## Rattus norvegicus Emilin1 – Elastin microfibril interfacer 1

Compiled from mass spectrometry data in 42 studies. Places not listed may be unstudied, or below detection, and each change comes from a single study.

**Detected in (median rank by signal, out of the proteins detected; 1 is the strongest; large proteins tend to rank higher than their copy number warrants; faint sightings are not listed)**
- biotube graft; #61 of 1600 (1 study)
- cardiomyocyte-neuron co-culture; #190 of 2500 (1 study)
- bone marrow mesenchymal stromal cells; #350 of 7300 (1 study)
- periodontal ligament; #260 of 600 (1 study)
- glomerulus; #850 of 6200 (1 study)
- colon; #540 of 1800 (1 study)
- cardiomyocytes; #1100 of 4700 (2 studies, 870 to 1400)
- kidney; #1400 of 7300 (3 studies, 860 to 1900)
- blood; #620 of 1400 (1 study)
- primitive heart tube; #1500 of 7100 (1 study)
- heart; #1400 of 5500 (4 studies, 1000 to 2500)
- lung; #1900 of 7600 (2 studies, 290 to 3500)
- testis; #1700 of 5600 (1 study)
- atrial cardiomyocytes; #1500 of 4400 (1 study)
- cochlea; #1000 of 2000 (1 study)
- ovary; #1200 of 2400 (1 study)
- heart primordium; #2200 of 7200 (1 study)
- skeletal muscle; #1600 of 3400 (1 study)
- prostate; #1700 of 3900 (1 study)
- heart left ventricle; #1700 of 3400 (3 studies, 1100 to 1800)
- neurointermediate lobe of pituitary; #2600 of 7400 (2 studies)
- liver; #2000 of 4100 (5 studies, 440 to 3100)
- trigeminal ganglion; #2400 of 4800 (1 study)
- submandibular gland; #2600 of 4700 (1 study)
- left atrium; #2900 of 5600 (1 study)
- right atrium; #3000 of 5700 (1 study)
- left ventricle; #3300 of 5400 (1 study)
- right ventricle; #3600 of 5300 (1 study)
- INS-1E cells; #5600 of 10000 (1 study)

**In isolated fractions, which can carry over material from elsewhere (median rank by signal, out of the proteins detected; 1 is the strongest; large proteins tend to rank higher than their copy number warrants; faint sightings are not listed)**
- spleen, extracellular matrix extract; #84 of 480 (1 study)
- L6 myoblasts, membranes; #340 of 6200 (1 study)
- cortical neurons, cell surface; #190 of 830 (1 study)

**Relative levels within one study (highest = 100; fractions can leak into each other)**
- lung 100, kidney 39, skeletal muscle 14, testis 13
- microvascular fragment spheroids 100, tumor cell spheroids 34, angiotumoroids 14
- fractions of INS-1E cells: cytoplasm 100, whole 38, nucleus 18, membranes 9

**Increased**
- right cerebral cortex of adult rats; MCAO with 7 days reperfusion vs sham: 2x (n=4)
- right cerebral cortex of adult rats; MCAO with 14 days reperfusion vs sham: 2.3x (n=4)
- heart tissue of rats; myocardial infarction vs sham operation, 15 days after operation: quantified only in MI day 15 (n=3)
- hippocampus of 8.5-month-old male rats; NHE6 knockout vs wild type: 1.6x (n=7)
- membrane-enriched fraction of rat L6 myoblast cell line differentiated into myotubes; 3 days of differentiation vs undifferentiated myoblasts: 1.4x (n=3)
- membrane-enriched fraction of rat L6 myoblast cell line differentiated into myotubes; 7-day myotubes vs undifferentiated myoblasts: 1.3x (n=3)
- primary cells from DMBA-induced mammary tumours of female Wistar rats, expanded in culture; 3D spheroid culture vs 2D monolayer culture: 2.4x (n=5)

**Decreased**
- angiotumoroids of primary rat breast tumor cells co-cultured with adipose-derived microvascular fragments in low-attachment culture vs spheroids of primary rat breast tumor cells grown in low-attachment culture; angiotumoroid (tumor cells plus microvascular fragments) vs tumor cell spheroid: 2.3x (n=4)
- angiotumoroids of primary rat breast tumor cells co-cultured with adipose-derived microvascular fragments in low-attachment culture vs spheroids of rat adipose-derived microvascular fragments grown in low-attachment culture; angiotumoroid (tumor cells plus microvascular fragments) vs microvascular fragment spheroid: 6.4x (n=4)

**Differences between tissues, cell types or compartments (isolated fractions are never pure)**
- Rattus norvegicus INS-1E cells; membrane fraction vs total lysate: 5.2x lower (n=3)
- Rattus norvegicus; tubules vs glomeruli, after ex vivo perifusion: 200x lower (n=3)
- Rattus norvegicus; lung vs kidney: 2.4x higher (n=4)
- heart tissue of rats; right atrium vs right ventricle: 1.7x higher (n=3)
- Rattus norvegicus; leg muscle vs kidney: 2.6x lower (n=4)
- Rattus norvegicus; testis vs kidney: 2.8x lower (n=4)